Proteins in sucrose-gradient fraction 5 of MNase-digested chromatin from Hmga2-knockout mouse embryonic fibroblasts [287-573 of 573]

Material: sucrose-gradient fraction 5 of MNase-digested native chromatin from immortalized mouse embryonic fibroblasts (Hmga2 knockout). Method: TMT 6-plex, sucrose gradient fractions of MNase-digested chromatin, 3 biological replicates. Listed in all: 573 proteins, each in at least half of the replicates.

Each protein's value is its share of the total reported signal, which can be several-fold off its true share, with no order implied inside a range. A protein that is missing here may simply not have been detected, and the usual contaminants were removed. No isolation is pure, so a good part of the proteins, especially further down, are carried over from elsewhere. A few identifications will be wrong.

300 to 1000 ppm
Rpl35a: known location: cytoplasm

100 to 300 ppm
Acadm: known location: mitochondrion
Adarb1: known location: nucleus and nucleolus
Ago2: known location: cytoplasm and p-body
Akap8: known location: nucleus and nucleolus
Ankrd17: known location: cytoplasm and nucleus
Ap1b1: known location: cytoplasmic vesicle and clathrin-coated vesicle membrane
Ap1g1: known location: Golgi and cytoplasmic vesicle
Ap1m1: known location: Golgi and cytoplasmic vesicle
Arpc1a: known location: cytoplasm and cytoskeleton
Atp5if1: known location: mitochondrion
Atp6v0a1: known location: cytoplasmic vesicle and clathrin-coated vesicle membrane
Atp6v0c: known location: cytoplasmic vesicle and clathrin-coated vesicle membrane
Bst2: known location: Golgi and cell membrane
Capns1: known location: cytoplasm and cell membrane
Cast
Cdc42: known location: cell membrane and midbody
Cmtr1: known location: nucleus
Coro1b: known location: cytoplasm and cytoskeleton
Crtap: known location: secreted and extracellular space
Csnk1a1: known location: cytoplasm and cytoskeleton
Ctnnd1: known location: cell junction and adherens junction
Ddah1
Dpysl2: known location: cytoplasm and cytosol
Dpysl3: known location: cytoplasm and cell projection
Dynll2: known location: cytoplasm and cytoskeleton
Ech1: known location: mitochondrion and peroxisome
Eif1a/Eif1ax: known location: cytoplasm
Fh: known location: mitochondrion and cytoplasm
Fkbp3: known location: nucleus
Flii: known location: nucleus and cytoplasm
Flot2: known location: cell membrane and membrane
Glipr2: known location: Golgi
Gnas: known location: cell membrane
Gnb1
Gng12: known location: cell membrane
Gng5: known location: cell membrane
Got2: known location: mitochondrion and cell membrane
Hadh: known location: mitochondrion and nucleus
Hdgfl2: known location: cytoplasm and nucleus
Hmgn2: known location: nucleus and cytoplasm
Hnrnph2: known location: nucleus and nucleoplasm
Hnrnpul1: known location: nucleus
Hspa14: known location: cytoplasm and cytosol
Htra2: known location: mitochondrion
Hyou1: known location: endoplasmic reticulum
Hypk: known location: nucleus and cytoplasm
Ifit1: known location: cytoplasm
Itga5: known location: cell membrane and cell junction
Kpna4: known location: cytoplasm and nucleus
Ktn1
Ldb1: known location: nucleus
Lsm2: known location: nucleus
Lsm4: known location: nucleus
Lsm6: known location: cytoplasm and nucleus
Lsm8: known location: nucleus
Me2: known location: mitochondrion
Mrc2: known location: membrane
Msantd2
Mtdh: known location: endoplasmic reticulum and nucleus
Myadm: known location: membrane
Naa50: known location: cytoplasm and nucleus
Nars1: known location: cytoplasm
Nfic: known location: nucleus
Nhp2: known location: nucleus and nucleolus
Nid2: known location: secreted and extracellular space
Nipsnap3b: known location: cytoplasm and cytosol
Nop16: known location: nucleus and nucleolus
Nucks1: known location: nucleus and chromosome
Ola1: known location: cytoplasm and nucleus
Pdgfrb: known location: cell membrane and cytoplasmic vesicle
Ppih: known location: nucleus and cytoplasm
Ppp2ca/Ppp2cb: known location: cytoplasm and nucleus
Pttg1ip: known location: cell membrane and cytoplasm
Rab1b: known location: cytoplasm and membrane
Rab2a/Rab2b: known location: endoplasmic reticulum and melanosome
Rab5c/Rab5b: known location: cell membrane and early endosome membrane
Rbm6
Rpa1: known location: nucleus and pml body
Rpa2: known location: nucleus and pml body
Rpl22l1
Rps21: known location: cytoplasm and cytosol
Rps24: known location: cytoplasm and nucleus
Rrp36
Rrp9: known location: nucleus and nucleolus
Rtn1: known location: endoplasmic reticulum and Golgi
S100a10
S100a6: known location: nucleus and cytoplasm
Sec23b: known location: cytoplasmic vesicle and copii-coated vesicle membrane
Sec24b
Sec24c
Septin3: known location: cytoplasm and cytoskeleton
Slc38a2: known location: cell membrane
Snrpe: known location: cytoplasm and cytosol
Ssbp3: known location: nucleus
Stip1: known location: cytoplasm and nucleus
Stom: known location: cell membrane and cytoplasm
Stub1: known location: cytoplasm and nucleus
Sypl1: known location: cytoplasmic vesicle membrane and melanosome
Tars2: known location: mitochondrion
Tdp1: known location: nucleus and cytoplasm
Tfcp2: known location: nucleus
Thy1: known location: cell membrane
Tial1: known location: nucleus and cytoplasm
Tkt
Tnpo1: known location: cytoplasm and nucleus
Toe1: known location: nucleus and nucleolus
Tpm1: known location: cytoplasm and cytoskeleton
Trip10: known location: cytoplasm and cytoskeleton
Usp10: known location: cytoplasm and nucleus
Vamp3: known location: early endosome membrane and recycling endosome membrane
Vamp8: known location: lysosome and late endosome membrane
Vps35: known location: cytoplasm and membrane
Vps52: known location: Golgi and endosome membrane
Wdr12: known location: nucleus and nucleolus
Xrcc5: known location: nucleus and nucleolus
Xrcc6: known location: nucleus and chromosome
Yap1: known location: cytoplasm and nucleus
Ywhae: known location: nucleus and cytoplasm
Zbtb7a: known location: nucleus

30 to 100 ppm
1810009A15Rik
Acadl: known location: mitochondrion
Aco1: known location: cytoplasm and cytosol
Apmap: known location: membrane
Bud13: known location: nucleus
Capn1: known location: cytoplasm and cell membrane
Cask: known location: nucleus and cytoplasm
Ccna2: known location: nucleus and cytoplasm
Cd109: known location: cell membrane
Cd47: known location: cell membrane
Cdk13: known location: nucleus
Celf2: known location: nucleus and cytoplasm
Cenpf
Cirbp: known location: nucleus and nucleoplasm
Col4a1: known location: secreted and extracellular space
Col6a1: known location: secreted and extracellular space
Cpt2: known location: mitochondrion
Creb1: known location: nucleus
Cspg4: known location: cell membrane and apical cell membrane
Dcun1d1: known location: nucleus and cytoplasm
Dnajb11: known location: endoplasmic reticulum
Dus3l
Ece1: known location: cell membrane
Flot1: known location: cell membrane and endosome
Foxp1: known location: nucleus
Fundc2: known location: mitochondrion and nucleus
Gabarap/Gabarapl1: known location: cytoplasmic vesicle and autophagosome membrane
Ganab: known location: endoplasmic reticulum and Golgi
Gcdh: known location: mitochondrion
Gna11: known location: cell membrane and cytoplasm
Gnai3: known location: cytoplasm and cell membrane
Gspt1/Gspt2
Gtf2e2: known location: nucleus
Gtpbp1: known location: cytoplasm
H2-D1/H2-L: known location: membrane
Hexim1: known location: nucleus and cytoplasm
Hspa4l: known location: cytoplasm and nucleus
Ivd: known location: mitochondrion
Kpna6: known location: cytoplasm
Lamtor1: known location: lysosome and late endosome membrane
Lamtor2: known location: late endosome membrane and lysosome
Lamtor3: known location: late endosome membrane
Lonp1: known location: mitochondrion
Lsm14b: known location: cytoplasm and cytoplasmic ribonucleoprotein granule
Lsm3: known location: nucleus
Lsm5: known location: nucleus
Ltbp1: known location: secreted and extracellular space
Mme: known location: cell membrane
Myo15a: known location: cell projection and stereocilium
Naa11: known location: cytoplasm and nucleus
Nap1l4: known location: nucleus and cytoplasm
Nfat5: known location: nucleus and cytoplasm
Nme2/Nme1: known location: cytoplasm and cell projection
Nptn: known location: cell membrane and postsynaptic density
Nt5dc2
Nup155: known location: nucleus and nuclear pore complex
Nup43: known location: chromosome and centromere
Osbpl1a: known location: late endosome
Pacsin3: known location: cytoplasm and cell membrane
Plod2: known location: rough endoplasmic reticulum membrane
Plp2: known location: membrane
Ppic: known location: cytoplasm
Ppif: known location: mitochondrion
Prdx4: known location: cytoplasm and endoplasmic reticulum
Prkaca/Prkacb: known location: cytoplasm and cell membrane
Prkra: known location: cytoplasm and perinuclear region
Psmd4
Psrc1: known location: cytoplasm and cytoskeleton
Rab35: known location: cell membrane and membrane
Rala: known location: cell membrane and cleavage furrow
Ralb: known location: cell membrane and midbody
Rap2c/Rap2a/Rap2b: known location: cytoplasm and recycling endosome membrane
Rbm34: known location: nucleus and nucleolus
Rbms1: known location: nucleus
Rfx1: known location: nucleus
Rnmt: known location: nucleus
RO60: known location: cytoplasm
Rpa3: known location: nucleus
Rps29: known location: cytoplasm and cytosol
Rps6ka3: known location: nucleus and cytoplasm
Rras: known location: cell membrane
Rsbn1: known location: nucleus
Rsbn1l
Rtn3: known location: endoplasmic reticulum and Golgi
Runx2: known location: nucleus and cytoplasm
Scamp2: known location: Golgi and recycling endosome membrane
Scarb2: known location: lysosome
Sec24d
Septin6: known location: cytoplasm and cytoskeleton
Slc16a1: known location: cell membrane and basolateral cell membrane
Snx18: known location: endomembrane system and endosome membrane
Sp3: known location: nucleus and pml body
Srp9: known location: cytoplasm
Ssbp1: known location: mitochondrion
Stn1: known location: nucleus and chromosome
Supt5h: known location: nucleus
Taok3: known location: cytoplasm and cell membrane
Tcirg1
Timm44: known location: mitochondrion
Tjp2: known location: cell junction and adherens junction
Tma7
Tmem30a: known location: membrane and cell membrane
Trmt2a: known location: cytoplasm and cytosol
Usp16: known location: nucleus and cytoplasm
Vps26a: known location: cytoplasm and endosome membrane
Vps29: known location: cytoplasm and membrane
Xpo1: known location: cytoplasm and nucleus
Zc3h4: known location: chromosome

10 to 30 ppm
Aptx: known location: nucleus and nucleoplasm
Atp6v1f: known location: cytoplasmic vesicle and secretory vesicle
Cap1: known location: cell membrane
Capn2: known location: cytoplasm and cell membrane
Casc3: known location: cytoplasm and perinuclear region
Ccnk: known location: nucleus
Chchd2: known location: nucleus and mitochondrion
Cpne8
Ctc1: known location: nucleus and chromosome
Dbn1: known location: cytoplasm and cell projection
Dhx30: known location: cytoplasm and mitochondrion
Dip2b: known location: cell projection and dendrite
Ehd4: known location: early endosome membrane and recycling endosome membrane
Eif2ak2: known location: cytoplasm and nucleus
Fhod1: known location: cytoplasm and cytosol
Gnaq: known location: cell membrane and Golgi
Gtf2e1: known location: nucleus
Hars1: known location: cytoplasm
Heatr3
Hmbox1: known location: nucleus and cytoplasm
Irgm1: known location: Golgi and cell membrane
Itch: known location: cell membrane and cytoplasm
Junb: known location: nucleus
Kat14: known location: nucleus and cytoplasm
Knstrn: known location: nucleus and chromosome
Llgl1: known location: early endosome membrane and Golgi
Lpp: known location: nucleus and cytoplasm
Mepce: known location: nucleus
Ncbp3: known location: nucleus and cytoplasm
Nek7: known location: nucleus and cytoplasm
Noc4l: known location: nucleus and nucleolus
Nup188: known location: nucleus and nuclear pore complex
Opa1: known location: mitochondrion
Pbx3/Pbx1: known location: nucleus
Pml: known location: nucleus and nucleoplasm
Ppp2r2a/Ppp2r2d/Ppp2r2b
Ppp2r5c: known location: nucleus and chromosome
Pxdn: known location: secreted and extracellular space
Samd9l: known location: early endosome and mitochondrion
Sdf2l1: known location: endoplasmic reticulum
Sec11a: known location: endoplasmic reticulum
Slc12a7: known location: cell membrane
Slk: known location: cytoplasm
Strn: known location: cytoplasm and membrane
Tfdp1: known location: nucleus and cytoplasm
Tnpo3: known location: nucleus and cytoplasm
Xpc: known location: nucleus and chromosome
Xpnpep3: known location: mitochondrion and cytoplasm
Ythdf3: known location: cytoplasm and cytosol
Zfp869

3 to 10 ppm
Atf2: known location: nucleus and cytoplasm
Atp6v1h: known location: cytoplasmic vesicle and clathrin-coated vesicle membrane
Gnb4
Rsl24d1: known location: nucleus and nucleolus
Tsr1: known location: nucleus and nucleolus
Zfp646
Zfx
Zscan21: known location: nucleus

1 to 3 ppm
Ctnnbl1: known location: nucleus